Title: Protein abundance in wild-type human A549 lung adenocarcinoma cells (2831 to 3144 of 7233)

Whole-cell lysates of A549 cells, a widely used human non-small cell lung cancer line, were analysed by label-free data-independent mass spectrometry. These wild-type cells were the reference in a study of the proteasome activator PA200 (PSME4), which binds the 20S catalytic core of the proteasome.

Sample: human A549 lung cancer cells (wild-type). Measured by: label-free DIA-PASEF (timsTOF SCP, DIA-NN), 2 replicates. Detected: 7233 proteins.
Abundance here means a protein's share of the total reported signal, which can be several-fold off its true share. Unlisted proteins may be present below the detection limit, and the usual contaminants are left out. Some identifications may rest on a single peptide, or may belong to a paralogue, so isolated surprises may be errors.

Rank	Gene	Accession	Protein name	Abundance (ppm)
2831	ASCC3	Q8N3C0	Activating signal cointegrator 1 complex subunit 3	58
2832	NOLC1	Q14978	Nucleolar and coiled-body phosphoprotein 1	58
2833	NCK1	P16333	SH2/SH3 adapter protein NCK1	58
2834	SLC38A10	Q9HBR0	Solute carrier family 38 member 10	58
2835	ODR4	Q5SWX8	Protein odr-4 homolog	58
2836	BABAM2	Q9NXR7	BRISC and BRCA1-A complex member 2	58
2837	CHLSN	Q9BRJ6	Protein cholesin	58
2838	LTV1	Q96GA3	Protein LTV1 homolog	58
2839	USP10	Q14694	Ubiquitin carboxyl-terminal hydrolase 10	58
2840	CERT1	Q9Y5P4	Ceramide transfer protein	58
2841	NAPRT	Q6XQN6	Nicotinate phosphoribosyltransferase	58
2842	RRP12	Q5JTH9	RRP12-like protein	58
2843	VPS51	Q9UID3	Vacuolar protein sorting-associated protein 51 homolog	58
2844	RBM10	P98175	RNA-binding protein 10	58
2845	SOS1	Q07889	Son of sevenless homolog 1	58
2846	CTBP1	Q13363	C-terminal-binding protein 1	58
2847	LRRFIP2	Q9Y608	Leucine-rich repeat flightless-interacting protein 2	58
2848	RPL26L1	Q9UNX3	Ribosomal protein uL24-like	58
2849	WDR11	Q9BZH6	WD repeat-containing protein 11	58
2850	CEP170	Q5SW79	Centrosomal protein of 170 kDa	58
2851	WDR18	Q9BV38	WD repeat-containing protein 18	58
2852	SEC14L2	O76054	SEC14-like protein 2	58
2853	BCKDHA	P12694	2-oxoisovalerate dehydrogenase subunit alpha, mitochondrial	58
2854	SYNJ2BP	P57105	Synaptojanin-2-binding protein	58
2855	LPCAT3	Q6P1A2	Lysophospholipid acyltransferase 5	58
2856	AP1S1	P61966	AP-1 complex subunit sigma-1A	58
2857	USP28	Q96RU2	Ubiquitin carboxyl-terminal hydrolase 28	58
2858	MTPAP	Q9NVV4	Poly(A) RNA polymerase, mitochondrial	58
2859	NOP58	Q9Y2X3	Nucleolar protein 58	57
2860	CCZ1	P86791	Vacuolar fusion protein CCZ1 homolog	57
2861	OSBPL8	Q9BZF1	Oxysterol-binding protein-related protein 8	57
2862	CDH26	Q8IXH8	Cadherin-like protein 26	57
2863	MFN2	O95140	Mitofusin-2	57
2864	DPH2	Q9BQC3	2-(3-amino-3-carboxypropyl)histidine synthase subunit 2	57
2865	NDUFB1	O75438	NADH dehydrogenase [ubiquinone] 1 beta subcomplex subunit 1	57
2866	HELZ2	Q9BYK8	3'-5' exoribonuclease HELZ2	57
2867	SLC25A19	Q9HC21	Mitochondrial thiamine pyrophosphate carrier	57
2868	HSD17B8	Q92506	(3R)-3-hydroxyacyl-CoA dehydrogenase	57
2869	HOMER3	Q9NSC5	Homer protein homolog 3	57
2870	ARFIP2	P53365	Arfaptin-2	57
2871	TRAPPC4	Q9Y296	Trafficking protein particle complex subunit 4	57
2872	ALDH1L2	Q3SY69	Mitochondrial 10-formyltetrahydrofolate dehydrogenase	57
2873	TPR	P12270	Nucleoprotein TPR	57
2874	THOC1	Q96FV9	THO complex subunit 1	57
2875	AGPAT5	Q9NUQ2	1-acyl-sn-glycerol-3-phosphate acyltransferase epsilon	57
2876	GPX1	P07203	Glutathione peroxidase 1	57
2877	ARHGAP17	Q68EM7	Rho GTPase-activating protein 17	57
2878	IFI35	P80217	Interferon-induced 35 kDa protein	57
2879	ERICH5	Q6P6B1	Glutamate-rich protein 5	57
2880	P4HA1	P13674	Prolyl 4-hydroxylase subunit alpha-1	57
2881	APOOL	Q6UXV4	MICOS complex subunit MIC27	57
2882	MRPL2	Q5T653	Large ribosomal subunit protein uL2m	57
2883	QSOX2	Q6ZRP7	Sulfhydryl oxidase 2	57
2884	LRRC20	Q8TCA0	Leucine-rich repeat-containing protein 20	57
2885	ACSS1	Q9NUB1	Acetyl-coenzyme A synthetase 2-like, mitochondrial	57
2886	MINK1	Q8N4C8	Misshapen-like kinase 1	57
2887	ZCCHC8	Q6NZY4	Zinc finger CCHC domain-containing protein 8	56
2888	THEMIS	Q8N1K5	Protein THEMIS	56
2889	NCALD	P61601	Neurocalcin-delta	56
2890	RBFOX2	O43251	RNA binding protein fox-1 homolog 2	56
2891	ECPAS	Q5VYK3	Proteasome adapter and scaffold protein ECM29	56
2892	TMED8	Q6PL24	Protein TMED8	56
2893	ZNF598	Q86UK7	E3 ubiquitin-protein ligase ZNF598	56
2894	DOCK10	Q96BY6	Dedicator of cytokinesis protein 10	56
2895	LANCL2	Q9NS86	LanC-like protein 2	56
2896	S100P	P25815	Protein S100-P	56
2897	USP11	P51784	Ubiquitin carboxyl-terminal hydrolase 11	56
2898	RRAS2	P62070	Ras-related protein R-Ras2	56
2899	TUBG2	Q9NRH3	Tubulin gamma-2 chain	56
2900	RAB3GAP2	Q9H2M9	Rab3 GTPase-activating protein non-catalytic subunit	56
2901	ARFGAP2	Q8N6H7	ADP-ribosylation factor GTPase-activating protein 2	56
2902	CCDC50	Q8IVM0	Coiled-coil domain-containing protein 50	56
2903	P3H1	Q32P28	Prolyl 3-hydroxylase 1	56
2904	LRRC1	Q9BTT6	Leucine-rich repeat-containing protein 1	56
2905	KPNA5	O15131	Importin subunit alpha-6	56
2906	PLXNB2	O15031	Plexin-B2	56
2907	PNPLA2	Q96AD5	Patatin-like phospholipase domain-containing protein 2	56
2908	CLASP1	Q7Z460	CLIP-associating protein 1	56
2909	RABGGTB	P53611	Geranylgeranyl transferase type-2 subunit beta	56
2910	GALC	P54803	Galactocerebrosidase	56
2911	SEC62	Q99442	Translocation protein SEC62	56
2912	POLRMT	O00411	DNA-directed RNA polymerase, mitochondrial	56
2913	NAA30	Q147X3	N-alpha-acetyltransferase 30	56
2914	PTPRJ	Q12913	Receptor-type tyrosine-protein phosphatase eta	56
2915	EARS2	Q5JPH6	Nondiscriminating glutamyl-tRNA synthetase EARS2, mitochondrial	56
2916	EPHB3	P54753	Ephrin type-B receptor 3	56
2917	ASAP2	O43150	Arf-GAP with SH3 domain, ANK repeat and PH domain-containing protein 2	56
2918	FLAD1	Q8NFF5	FAD synthase	56
2919	DPYSL4	O14531	Dihydropyrimidinase-related protein 4	56
2920	NFU1	Q9UMS0	NFU1 iron-sulfur cluster scaffold homolog, mitochondrial	56
2921	DCTN5	Q9BTE1	Dynactin subunit 5	56
2922	NUDT9	Q9BW91	ADP-ribose pyrophosphatase, mitochondrial	55
2923	GMPPA	Q96IJ6	Mannose-1-phosphate guanylyltransferase regulatory subunit alpha	55
2924	CTBP2	P56545	C-terminal-binding protein 2	55
2925	EPHX2	P34913	Bifunctional epoxide hydrolase 2	55
2926	ZNF622	Q969S3	Cytoplasmic 60S subunit biogenesis factor ZNF622	55
2927	SPG21	Q9NZD8	Maspardin	55
2928	KMT2A	Q03164	Histone-lysine N-methyltransferase 2A	55
2929	MTSS2	Q765P7	Protein MTSS 2	55
2930	ANKRD27	Q96NW4	Ankyrin repeat domain-containing protein 27	55
2931	NUP35	Q8NFH5	Nucleoporin NUP35	55
2932	LIMCH1	Q9UPQ0	LIM and calponin homology domains-containing protein 1	55
2933	MACROH2A1	O75367	Core histone macro-H2A.1	55
2934	ZMYND8	Q9ULU4	MYND-type zinc finger-containing chromatin reader ZMYND8	55
2935	MRPL10	Q7Z7H8	Large ribosomal subunit protein uL10m	55
2936	INTS4	Q96HW7	Integrator complex subunit 4	55
2937	RANBP2	P49792	E3 SUMO-protein ligase RanBP2	55
2938	ACIN1	Q9UKV3	Apoptotic chromatin condensation inducer in the nucleus	55
2939	TBC1D17	Q9HA65	TBC1 domain family member 17	55
2940	INPP1	P49441	Inositol polyphosphate 1-phosphatase	55
2941	STK4	Q13043	Serine/threonine-protein kinase 4	55
2942	VAC14	Q08AM6	Protein VAC14 homolog	55
2943	SFSWAP	Q12872	Splicing factor, suppressor of white-apricot homolog	55
2944	SH3D19	Q5HYK7	SH3 domain-containing protein 19	55
2945	CDC16	Q13042	Cell division cycle protein 16 homolog	55
2946	KRAS	P01116	GTPase KRas	55
2947	PSMB9	P28065	Proteasome subunit beta type-9	55
2948	VPS45	Q9NRW7	Vacuolar protein sorting-associated protein 45	55
2949	TPPP	O94811	Tubulin polymerization-promoting protein	55
2950	RRAGD	Q9NQL2	Ras-related GTP-binding protein D	55
2951	SPAG7	O75391	Sperm-associated antigen 7	55
2952	C11orf98	E9PRG8	Uncharacterized protein C11orf98	55
2953	NOP56	O00567	Nucleolar protein 56	55
2954	MSH3	P20585	DNA mismatch repair protein Msh3	55
2955	KIAA2013	Q8IYS2	Uncharacterized protein KIAA2013	55
2956	ZPR1	O75312	Zinc finger protein ZPR1	55
2957	HPF1	Q9NWY4	Histone PARylation factor 1	55
2958	NRAS	P01111	GTPase NRas	55
2959	NOP2	P46087	28S rRNA (cytosine(4447)-C(5))-methyltransferase	55
2960	NUP214	P35658	Nuclear pore complex protein Nup214	55
2961	BRCC3	P46736	Lys-63-specific deubiquitinase BRCC36	55
2962	YARS2	Q9Y2Z4	Tyrosine--tRNA ligase, mitochondrial	55
2963	BCL2L13	Q9BXK5	Bcl-2-like protein 13	55
2964	AFAP1	Q8N556	Actin filament-associated protein 1	55
2965	PRPF31	Q8WWY3	U4/U6 small nuclear ribonucleoprotein Prp31	54
2966	CYB5A	P00167	Cytochrome b5	54
2967	PES1	O00541	Pescadillo homolog	54
2968	CDK2	P24941	Cyclin-dependent kinase 2	54
2969	SRGAP2B	P0DMP2	SLIT-ROBO Rho GTPase-activating protein 2B	54
2970	DNAJC2	Q99543	DnaJ homolog subfamily C member 2	54
2971	DHRS7B	Q6IAN0	Dehydrogenase/reductase SDR family member 7B	54
2972	DNAJA3	Q96EY1	DnaJ homolog subfamily A member 3, mitochondrial	54
2973	FRYL	O94915	Protein furry homolog-like	54
2974	CBX3	Q13185	Chromobox protein homolog 3	54
2975	HSF1	Q00613	Heat shock factor protein 1	54
2976	ATP6V0A1	Q93050	V-type proton ATPase 116 kDa subunit a 1	54
2977	BPHL	Q86WA6	Serine hydrolase BPHL	54
2978	RABGGTA	Q92696	Geranylgeranyl transferase type-2 subunit alpha	54
2979	DCBLD2	Q96PD2	Discoidin, CUB and LCCL domain-containing protein 2	54
2980	TRA2B	P62995	Transformer-2 protein homolog beta	54
2981	PM20D2	Q8IYS1	Xaa-Arg dipeptidase	54
2982	GABARAPL1	Q9H0R8	Gamma-aminobutyric acid receptor-associated protein-like 1	54
2983	MGLL	Q99685	Monoglyceride lipase	54
2984	PRNP	P04156	Major prion protein	54
2985	ADAM9	Q13443	Disintegrin and metalloproteinase domain-containing protein 9	54
2986	NDUFS6	O75380	NADH dehydrogenase [ubiquinone] iron-sulfur protein 6, mitochondrial	54
2987	THG1L	Q9NWX6	Probable tRNA(His) guanylyltransferase	54
2988	ACBD5	Q5T8D3	Acyl-CoA-binding domain-containing protein 5	54
2989	TRMT1L	Q7Z2T5	tRNA (guanine(27)-N(2))-dimethyltransferase	54
2990	GAK	O14976	Cyclin-G-associated kinase	54
2991	DZIP1	Q86YF9	Cilium assembly protein DZIP1	54
2992	FMC1	Q96HJ9	Protein FMC1 homolog	54
2993	UTP20	O75691	Small subunit processome component 20 homolog	54
2994	RBM4	Q9BWF3	RNA-binding protein 4	54
2995	DDRGK1	Q96HY6	DDRGK domain-containing protein 1	54
2996	ASMTL	O95671	Probable bifunctional dTTP/UTP pyrophosphatase/methyltransferase protein	54
2997	SLC12A2	P55011	Solute carrier family 12 member 2	53
2998	PNPLA6	Q8IY17	Patatin-like phospholipase domain-containing protein 6	53
2999	ERAL1	O75616	GTPase Era, mitochondrial	53
3000	RTCA	O00442	RNA 3'-terminal phosphate cyclase	53
3001	PLPP2	O43688	Phospholipid phosphatase 2	53
3002	PPP2R5E	Q16537	Serine/threonine-protein phosphatase 2A 56 kDa regulatory subunit epsilon isoform	53
3003	UQCC4	Q4G0I0	Ubiquinol-cytochrome c reductase complex assembly factor 4	53
3004	GIGYF2	Q6Y7W6	GRB10-interacting GYF protein 2	53
3005	RBKS	Q9H477	Ribokinase	53
3006	TIMMDC1	Q9NPL8	Complex I assembly factor TIMMDC1, mitochondrial	53
3007	RANBP6	O60518	Ran-binding protein 6	53
3008	POLR1A	O95602	DNA-directed RNA polymerase I subunit RPA1	53
3009	SPATA20	Q8TB22	Spermatogenesis-associated protein 20	53
3010	TOR4A	Q9NXH8	Torsin-4A	53
3011	SMU1	Q2TAY7	WD40 repeat-containing protein SMU1	53
3012	ACAA1	P09110	3-ketoacyl-CoA thiolase, peroxisomal	53
3013	PRCP	P42785	Lysosomal Pro-X carboxypeptidase	53
3014	CYBC1	Q9BQA9	Cytochrome b-245 chaperone 1	53
3015	FNBP1L	Q5T0N5	Formin-binding protein 1-like	53
3016	PRKAA1	Q13131	5'-AMP-activated protein kinase catalytic subunit alpha-1	53
3017	STX10	O60499	Syntaxin-10	53
3018	FHOD1	Q9Y613	FH1/FH2 domain-containing protein 1	53
3019	STX12	Q86Y82	Syntaxin-12	53
3020	RASAL3	Q86YV0	RAS protein activator like-3	53
3021	PBXIP1	Q96AQ6	Pre-B-cell leukemia transcription factor-interacting protein 1	53
3022	FHL2	Q14192	Four and a half LIM domains protein 2	53
3023	UBE3C	Q15386	Ubiquitin-protein ligase E3C	53
3024	LSM2	Q9Y333	U6 snRNA-associated Sm-like protein LSm2	53
3025	TNFRSF10B	O14763	Tumor necrosis factor receptor superfamily member 10B	53
3026	MPI	P34949	Mannose-6-phosphate isomerase	53
3027	TOM1L1	O75674	TOM1-like protein 1	53
3028	RHOC	P08134	Rho-related GTP-binding protein RhoC	53
3029	COQ8A	Q8NI60	Atypical kinase COQ8A, mitochondrial	53
3030	TRAPPC1	Q9Y5R8	Trafficking protein particle complex subunit 1	53
3031	TBR1	Q16650	T-box brain protein 1	52
3032	UNC119B	A6NIH7	Protein unc-119 homolog B	52
3033	MRE11	P49959	Double-strand break repair protein MRE11	52
3034	CASP6	P55212	Caspase-6	52
3035	SLC6A6	P31641	Sodium- and chloride-dependent taurine transporter	52
3036	CRIP2	P52943	Cysteine-rich protein 2	52
3037	ASIC2	Q16515	Acid-sensing ion channel 2	52
3038	KPNA4	O00629	Importin subunit alpha-3	52
3039	NDUFV2	P19404	NADH dehydrogenase [ubiquinone] flavoprotein 2, mitochondrial	52
3040	UBE2V2	Q15819	Ubiquitin-conjugating enzyme E2 variant 2	52
3041	FKBP10	Q96AY3	Peptidyl-prolyl cis-trans isomerase FKBP10	52
3042	MCMBP	Q9BTE3	Mini-chromosome maintenance complex-binding protein	52
3043	MCAT	Q8IVS2	Malonyl-CoA-acyl carrier protein transacylase, mitochondrial	52
3044	LUZP1	Q86V48	Leucine zipper protein 1	52
3045	NPC1	O15118	NPC intracellular cholesterol transporter 1	52
3046	ROCK1	Q13464	Rho-associated protein kinase 1	52
3047	CDC5L	Q99459	Cell division cycle 5-like protein	52
3048	NUP205	Q92621	Nuclear pore complex protein Nup205	52
3049	HGH1	Q9BTY7	Protein HGH1 homolog	52
3050	SNRPE	P62304	Small nuclear ribonucleoprotein E	52
3051	SLC30A7	Q8NEW0	Zinc transporter 7	52
3052	ILVBL	A1L0T0	2-hydroxyacyl-CoA lyase 2	52
3053	PIK3CB	P42338	Phosphatidylinositol 4,5-bisphosphate 3-kinase catalytic subunit beta isoform	52
3054	ACSL5	Q9ULC5	Long-chain-fatty-acid--CoA ligase 5	52
3055	MLYCD	O95822	Malonyl-CoA decarboxylase, mitochondrial	52
3056	XRCC4	Q13426	DNA repair protein XRCC4	52
3057	DNLZ	Q5SXM8	DNL-type zinc finger protein	52
3058	DNAH17	Q9UFH2	Dynein axonemal heavy chain 17	52
3059	ERC1	Q8IUD2	ELKS/Rab6-interacting/CAST family member 1	52
3060	TDRKH	Q9Y2W6	Tudor and KH domain-containing protein	52
3061	MICAL2	O94851	[F-actin]-monooxygenase MICAL2	52
3062	TP53I11	O14683	Tumor protein p53-inducible protein 11	52
3063	ATXN2	Q99700	Ataxin-2	52
3064	PRKRA	O75569	Interferon-inducible double-stranded RNA-dependent protein kinase activator A	52
3065	RIF1	Q5UIP0	Telomere-associated protein RIF1	52
3066	TMX4	Q9H1E5	Thioredoxin-related transmembrane protein 4	52
3067	PLIN2	Q99541	Perilipin-2	52
3068	SLC25A20	O43772	Mitochondrial carnitine/acylcarnitine carrier protein	52
3069	BPTF	Q12830	Nucleosome-remodeling factor subunit BPTF	51
3070	SRGAP2C	P0DJJ0	SLIT-ROBO Rho GTPase-activating protein 2C	51
3071	SKIC8	Q9GZS3	Superkiller complex protein 8	51
3072	NDST2	P52849	Bifunctional heparan sulfate N-deacetylase/N-sulfotransferase 2	51
3073	APH1A	Q96BI3	Gamma-secretase subunit APH-1A	51
3074	TACC2	O95359	Transforming acidic coiled-coil-containing protein 2	51
3075	CETN2	P41208	Centrin-2	51
3076	ATP2C1	P98194	Calcium-transporting ATPase type 2C member 1	51
3077	SLFN5	Q08AF3	Schlafen family member 5	51
3078	PSMG2	Q969U7	Proteasome assembly chaperone 2	51
3079	SLC33A1	O00400	Acetyl-coenzyme A transporter 1	51
3080	FNTB	P49356	Protein farnesyltransferase subunit beta	51
3081	CMTR1	Q8N1G2	Cap-specific mRNA (nucleoside-2'-O-)-methyltransferase 1	51
3082	CLCC1	Q96S66	Chloride channel CLIC-like protein 1	51
3083	ARPC5	O15511	Actin-related protein 2/3 complex subunit 5	51
3084	PIP4K2B	P78356	Phosphatidylinositol 5-phosphate 4-kinase type-2 beta	51
3085	S100A10	P60903	Protein S100-A10	51
3086	VPS33B	Q9H267	Vacuolar protein sorting-associated protein 33B	51
3087	COX15	Q7KZN9	Heme A synthase COX15	51
3088	ATPAF2	Q8N5M1	ATP synthase mitochondrial F1 complex assembly factor 2	51
3089	REEP4	Q9H6H4	Receptor expression-enhancing protein 4	51
3090	PFKFB2	O60825	6-phosphofructo-2-kinase/fructose-2,6-bisphosphatase 2	51
3091	GOLPH3L	Q9H4A5	Golgi phosphoprotein 3-like	51
3092	KAT2A	Q92830	Histone acetyltransferase KAT2A	51
3093	TSSC4	Q9Y5U2	U5 small nuclear ribonucleoprotein TSSC4	51
3094	CCDC22	O60826	Coiled-coil domain-containing protein 22	51
3095	RAB22A	Q9UL26	Ras-related protein Rab-22A	51
3096	MANF	P55145	Mesencephalic astrocyte-derived neurotrophic factor	51
3097	GSDMD	P57764	Gasdermin-D	51
3098	RFC2	P35250	Replication factor C subunit 2	51
3099	LRP1	Q07954	Prolow-density lipoprotein receptor-related protein 1	51
3100	PTRH2	Q9Y3E5	Peptidyl-tRNA hydrolase 2, mitochondrial	51
3101	IWS1	Q96ST2	Protein IWS1 homolog	51
3102	SNX17	Q15036	Sorting nexin-17	51
3103	KIF27	Q86VH2	Kinesin-like protein KIF27	51
3104	PEX13	Q92968	Peroxisomal membrane protein PEX13	51
3105	AKT2	P31751	RAC-beta serine/threonine-protein kinase	51
3106	PRPF3	O43395	U4/U6 small nuclear ribonucleoprotein Prp3	50
3107	ISOC1	Q96CN7	Isochorismatase domain-containing protein 1	50
3108	POP1	Q99575	Ribonucleases P/MRP protein subunit POP1	50
3109	COMMD10	Q9Y6G5	COMM domain-containing protein 10	50
3110	ECHDC1	Q9NTX5	Ethylmalonyl-CoA decarboxylase	50
3111	MRPL40	Q9NQ50	Large ribosomal subunit protein mL40	50
3112	GTF2E2	P29084	Transcription initiation factor IIE subunit beta	50
3113	NDUFAF4	Q9P032	NADH dehydrogenase [ubiquinone] 1 alpha subcomplex assembly factor 4	50
3114	AP3M1	Q9Y2T2	AP-3 complex subunit mu-1	50
3115	DNAJC10	Q8IXB1	DnaJ homolog subfamily C member 10	50
3116	ZDHHC5	Q9C0B5	Palmitoyltransferase ZDHHC5	50
3117	WASHC5	Q12768	WASH complex subunit 5	50
3118	KIF2C	Q99661	Kinesin-like protein KIF2C	50
3119	RBM38	Q9H0Z9	RNA-binding protein 38	50
3120	RAB11FIP5	Q9BXF6	Rab11 family-interacting protein 5	50
3121	EXOSC9	Q06265	Exosome complex component RRP45	50
3122	CLIC6	Q96NY7	Chloride intracellular channel protein 6	50
3123	PPP2CB	P62714	Serine/threonine-protein phosphatase 2A catalytic subunit beta isoform	50
3124	C17orf75	Q9HAS0	Protein Njmu-R1	50
3125	AK6	Q9Y3D8	Adenylate kinase isoenzyme 6	50
3126	TBC1D10B	Q4KMP7	TBC1 domain family member 10B	50
3127	B4GALT1	P15291	Beta-1,4-galactosyltransferase 1	50
3128	CBX5	P45973	Chromobox protein homolog 5	50
3129	TBC1D9B	Q66K14	TBC1 domain family member 9B	50
3130	GNPNAT1	Q96EK6	Glucosamine 6-phosphate N-acetyltransferase	50
3131	YRDC	Q86U90	Threonylcarbamoyl-AMP synthase	50
3132	NUFIP2	Q7Z417	FMR1-interacting protein NUFIP2	50
3133	FRK	P42685	Tyrosine-protein kinase FRK	50
3134	TMEM87A	Q8NBN3	Transmembrane protein 87A	50
3135	UBE2A	P49459	Ubiquitin-conjugating enzyme E2 A	50
3136	UNG	P13051	Uracil-DNA glycosylase	50
3137	TMEM179B	Q7Z7N9	Transmembrane protein 179B	50
3138	LSG1	Q9H089	Large subunit GTPase 1 homolog	50
3139	IFT20	Q8IY31	Intraflagellar transport protein 20 homolog	50
3140	FKBP8	Q14318	Peptidyl-prolyl cis-trans isomerase FKBP8	50
3141	DPH1	Q9BZG8	2-(3-amino-3-carboxypropyl)histidine synthase subunit 1	50
3142	AASDHPPT	Q9NRN7	L-aminoadipate-semialdehyde dehydrogenase-phosphopantetheinyl transferase	50
3143	RPIA	P49247	Ribose-5-phosphate isomerase	50
3144	TRNT1	Q96Q11	CCA tRNA nucleotidyltransferase 1, mitochondrial	50